Coatomer subunit beta' (COPB2), Cavia porcellus

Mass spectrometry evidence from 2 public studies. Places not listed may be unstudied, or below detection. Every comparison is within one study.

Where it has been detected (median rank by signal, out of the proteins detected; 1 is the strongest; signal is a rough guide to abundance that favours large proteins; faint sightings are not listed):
• sclera	no. 110 of 6100 (1 study)
• choroid	no. 160 of 6700 (1 study)
• retina	no. 280 of 6600 (1 study)
• cochlea	no. 560 of 1300 (1 study)